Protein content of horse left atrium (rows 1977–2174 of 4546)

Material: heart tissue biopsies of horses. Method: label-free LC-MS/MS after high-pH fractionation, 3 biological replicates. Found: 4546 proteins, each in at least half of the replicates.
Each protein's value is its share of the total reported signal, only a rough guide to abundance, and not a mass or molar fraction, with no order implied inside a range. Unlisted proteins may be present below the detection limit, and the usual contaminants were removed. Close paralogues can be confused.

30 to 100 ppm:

| gene | name |
| --- | --- |
| ABHD14B | abhydrolase domain containing 14B |
| CHCHD7 | coiled-coil-helix-coiled-coil-helix domain containing 7 |
| CHMP4B | charged multivesicular body protein 4B |
| ENSECAG00000003398 | myristoylated alanine-rich protein kinase C substrate |
| ENSECAG00000005194 | Uncharacterized protein |
| ENSECAG00000007123 | Uncharacterized protein |
| ENSECAG00000012299 | Uncharacterized protein |
| GMPPB | GDP-mannose pyrophosphorylase B |
| HTATIP2 | HIV-1 Tat interactive protein 2, 30kDa |
| INPP1 | inositol polyphosphate-1-phosphatase |
| INPP5A | inositol polyphosphate-5-phosphatase, 40kDa |
| KIF13B | kinesin family member 13B |
| MAOA | Equus caballus monoamine oxidase A (MAOA), mRNA. |
| MRPL4 | mitochondrial ribosomal protein L4 |
| MSRA | methionine sulfoxide reductase A |
| NIPSNAP3A | nipsnap homolog 3A (C. elegans) |
| NIT1 | nitrilase 1 |
| PSIP1 | Equus caballus PC4 and SFRS1 interacting protein 1 (PSIP1), mRNA. |
| SNX9 | sorting nexin 9 |
| SQRDL | Uncharacterized protein |
| SRRM2 | serine/arginine repetitive matrix 2 |
| TUBB6 | tubulin, beta 6 class V |

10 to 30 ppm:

| gene name | name |
| --- | --- |
| AASDHPPT | aminoadipate-semialdehyde dehydrogenase-phosphopantetheinyl transferase |
| ABCB10 | ATP-binding cassette, sub-family B (MDR/TAP), member 10 |
| ABCC1 | Equus caballus ATP-binding cassette, sub-family C (CFTR/MRP), member 1 (ABCC1), mRNA. |
| ABI3BP | ABI family, member 3 (NESH) binding protein |
| ACTR10 | actin-related protein 10 homolog (S. cerevisiae) |
| ACTR1B | ARP1 actin-related protein 1 homolog B, centractin beta (yeast) |
| ACYP1 | acylphosphatase 1, erythrocyte (common) type |
| AFG1L | lactation elevated 1 |
| AGPAT2 | 1-acylglycerol-3-phosphate O-acyltransferase 2 |
| AKT2 | v-akt murine thymoma viral oncogene homolog 2 |
| ALYREF | Aly/REF export factor |
| ANP32B | acidic (leucine-rich) nuclear phosphoprotein 32 family, member B |
| ARFGAP2 | ADP-ribosylation factor GTPase activating protein 2 |
| ARHGAP10 | Rho GTPase activating protein 10 |
| ARIH1 | ariadne RBR E3 ubiquitin protein ligase 1 |
| ATP6V1D | Uncharacterized protein |
| ATXN2 | ataxin 2 |
| BCKDK | branched chain ketoacid dehydrogenase kinase |
| BDH2 | 3-hydroxybutyrate dehydrogenase, type 2 |
| BOLA3 | bolA family member 3 |
| C4BPA | Uncharacterized protein |
| CAPZB | capping protein (actin filament) muscle Z-line, beta |
| CD93 | CD93 molecule |
| CENPV | centromere protein V |
| CHID1 | chitinase domain containing 1 |
| CISD3 | CDGSH iron sulfur domain 3 |
| CLTA | clathrin, light chain A |
| COL18A1 | collagen, type XVIII, alpha 1 |
| COMMD3 | COMM domain containing 3 |
| COX20 | COX20 cytochrome C oxidase assembly factor |
| CRK | v-crk avian sarcoma virus CT10 oncogene homolog |
| CTSZ | cathepsin Z |
| CYGB | cytoglobin |
| ECHDC1 | enoyl CoA hydratase domain containing 1 |
| EIF2B1 | eukaryotic translation initiation factor 2B, subunit 1 alpha, 26kDa |
| EMC7 | ER membrane protein complex subunit 7 |
| ENSECAG00000000612 | Uncharacterized protein |
| ENSECAG00000001276 | Uncharacterized protein |
| ENSECAG00000001878 | Uncharacterized protein |
| ENSECAG00000007049 | Uncharacterized protein |
| ENSECAG00000007112 | Uncharacterized protein |
| ENSECAG00000007419 | Uncharacterized protein |
| ENSECAG00000007830 |  |
| ENSECAG00000011203 | Uncharacterized protein |
| ENSECAG00000012350 | Uncharacterized protein |
| ENSECAG00000018890 | Uncharacterized protein |
| ENSECAG00000020914 | Uncharacterized protein |
| ENSECAG00000021404 | Uncharacterized protein |
| ENSECAG00000024157 | Uncharacterized protein |
| ERO1A | ERO1-like (S. cerevisiae) |
| ESAM | endothelial cell adhesion molecule |
| EXOC4 | exocyst complex component 4 |
| EXOSC10 | exosome component 10 |
| F12 | coagulation factor XII (Hageman factor) |
| FAM151B | family with sequence similarity 151, member B |
| FAM210A | family with sequence similarity 210, member A |
| FAM98A | Uncharacterized protein |
| FBXO40 | F-box protein 40 |
| FILIP1 | filamin A interacting protein 1 |
| FMO2 | flavin containing monooxygenase 2 (non-functional) |
| FNTA | Uncharacterized protein |
| FUK | fucokinase |
| FUNDC1 | FUN14 domain containing 1 |
| GALT | galactose-1-phosphate uridylyltransferase |
| GATB | glutamyl-tRNA(Gln) amidotransferase, subunit B |
| GBP6 | guanylate binding protein family, member 6 |
| GCAT | glycine C-acetyltransferase |
| GNA11 | guanine nucleotide binding protein (G protein), alpha 11 (Gq class) |
| GUK1 | guanylate kinase 1 |
| HCFC1 | host cell factor C1 |
| HHATL | hedgehog acyltransferase-like |
| HNRPDL | Uncharacterized protein |
| HS1BP3 | HCLS1 binding protein 3 |
| ITGAV | integrin, alpha V |
| ITIH5 | inter-alpha-trypsin inhibitor heavy chain family, member 5 |
| KHDRBS1 | KH domain containing, RNA binding, signal transduction associated 1 |
| KLC4 | kinesin light chain 4 |
| LAMTOR5 | late endosomal/lysosomal adaptor, MAPK and MTOR activator 5 |
| LARP1 | La ribonucleoprotein domain family, member 1 |
| LCMT1 | leucine carboxyl methyltransferase 1 |
| LIAS | lipoic acid synthetase |
| LIMD1 | LIM domains containing 1 |
| LSM2 | LSM2 homolog, U6 small nuclear RNA associated (S. cerevisiae) |
| LYRM1 | LYR motif-containing protein 1-like protein |
| MAP2K2 | mitogen-activated protein kinase kinase 2 |
| MCTS1 | malignant T cell amplified sequence 1 |
| METAP2 | methionyl aminopeptidase 2 |
| MIA3 | melanoma inhibitory activity family, member 3 |
| MRI1 | methylthioribose-1-phosphate isomerase 1 |
| MRPL11 | mitochondrial ribosomal protein L11 |
| MRPL14 | mitochondrial ribosomal protein L14 |
| MRPL28 | mitochondrial ribosomal protein L28 |
| MRPL3 | mitochondrial ribosomal protein L3 |
| MRPL38 | mitochondrial ribosomal protein L38 |
| MRPL40 | mitochondrial ribosomal protein L40 |
| MRPL43 | mitochondrial ribosomal protein L43 |
| MRPL46 | mitochondrial ribosomal protein L46 |
| MRPL47 | mitochondrial ribosomal protein L47 |
| MRPL49 | mitochondrial ribosomal protein L49 |
| MRPL50 | mitochondrial ribosomal protein L50 |
| MRPS11 | mitochondrial ribosomal protein S11 |
| MRPS16 | mitochondrial ribosomal protein S16 |
| MRPS18B | mitochondrial ribosomal protein S18B |
| MRPS34 | mitochondrial ribosomal protein S34 |
| MRPS6 | mitochondrial ribosomal protein S6 |
| MTDH | metadherin |
| MTFR1L | mitochondrial fission regulator 1-like |
| NAA10 | N(alpha)-acetyltransferase 10, NatA catalytic subunit |
| NAPRT | nicotinate phosphoribosyltransferase |
| NDRG1 | N-myc downstream regulated 1 |
| NLN | neurolysin (metallopeptidase M3 family) |
| NSDHL | NAD(P) dependent steroid dehydrogenase-like |
| PCBD2 | pterin-4 alpha-carbinolamine dehydratase/dimerization cofactor of hepatocyte nuclear factor 1 alpha (TCF1) 2 |
| PCNP | PEST proteolytic signal containing nuclear protein |
| PCYOX1 | prenylcysteine oxidase 1 |
| PDCD6 | programmed cell death 6 |
| PDCL3 | Phosducin-like protein 3-like protein |
| PDK1 | pyruvate dehydrogenase kinase, isozyme 1 |
| PEX19 | peroxisomal biogenesis factor 19 |
| PGRMC2 | progesterone receptor membrane component 2 |
| PHLDB1 | pleckstrin homology-like domain, family B, member 1 |
| PHYHD1 | phytanoyl-CoA dioxygenase domain containing 1 |
| PIP4K2B | phosphatidylinositol-5-phosphate 4-kinase, type II, beta |
| PLCL1 | phospholipase C-like 1 |
| PON1 | paraoxonase 1 |
| PPP1CA | protein phosphatase 1, catalytic subunit, alpha isozyme |
| PREPL | prolyl endopeptidase-like |
| PRPSAP2 | phosphoribosyl pyrophosphate synthetase-associated protein 2 |
| PTPMT1 | protein tyrosine phosphatase, mitochondrial 1 |
| QKI | protein quaking |
| RANBP2 | RAN binding protein 2 |
| RBBP7 | retinoblastoma binding protein 7 |
| RBPMS | RNA binding protein with multiple splicing |
| ROMO1 | reactive oxygen species modulator 1 |
| RPIA | ribose 5-phosphate isomerase A |
| SAT2 | spermidine/spermine N1-acetyltransferase family member 2 |
| SCLY | selenocysteine lyase |
| SEMA4B | sema domain, immunoglobulin domain (Ig), transmembrane domain (TM) and short cytoplasmic domain, (semaphorin) 4B |
| SENP8 | SUMO/sentrin specific peptidase family member 8 |
| SERPINA10 | serpin peptidase inhibitor, clade A (alpha-1 antiproteinase, antitrypsin), member 10 |
| SETD7 | SET domain containing (lysine methyltransferase) 7 |
| SGTA | small glutamine-rich tetratricopeptide repeat (TPR)-containing, alpha |
| SH3GLB2 | SH3-domain GRB2-like endophilin B2 |
| SIRT2 | sirtuin 2 |
| SIRT3 | sirtuin 3 |
| SKIV2L | superkiller viralicidic activity 2-like (S. cerevisiae) |
| SLC44A2 | solute carrier family 44 (choline transporter), member 2 |
| SLC9A3R2 | solute carrier family 9, subfamily A (NHE3, cation proton antiporter 3), member 3 regulator 2 |
| SNRPD2 | small nuclear ribonucleoprotein D2 polypeptide 16.5kDa |
| SPCS2 | signal peptidase complex subunit 2 homolog (S. cerevisiae) |
| SPON1 | spondin 1, extracellular matrix protein |
| SQSTM1 | sequestosome 1 |
| STAT1 | signal transducer and activator of transcription 1, 91kDa |
| STK26 | Uncharacterized protein |
| STMN1 | Stathmin |
| STXBP3 | syntaxin binding protein 3 |
| SYNE1 | spectrin repeat containing, nuclear envelope 1 |
| SYNJ2BP | Equus caballus synaptojanin 2 binding protein (SYNJ2BP), mRNA. |
| SYNPO2 | synaptopodin 2 |
| SZRD1 | SUZ RNA binding domain containing 1 |
| TAMM41 | TAM41, mitochondrial translocator assembly and maintenance protein, homolog (S. cerevisiae) |
| TARDBP | Uncharacterized protein |
| THRAP3 | thyroid hormone receptor associated protein 3 |
| TMED7 | transmembrane emp24 domain-containing protein 7 precursor |
| TMEM263 | transmembrane protein 263 |
| TMX1 | thioredoxin-related transmembrane protein 1 |
| TOLLIP | toll interacting protein |
| TTC1 | tetratricopeptide repeat domain 1 |
| TXNDC12 | thioredoxin domain containing 12 (endoplasmic reticulum) |
| UBA5 | Uncharacterized protein |
| UBFD1 | ubiquitin family domain containing 1 |
| UBXN6 | UBX domain protein 6 |
| UFM1 | ubiquitin-fold modifier 1 |
| USP15 | ubiquitin specific peptidase 15 |
| VPS13D | vacuolar protein sorting 13 homolog D (S. cerevisiae) |
| VWA8 | von Willebrand factor A domain containing 8 |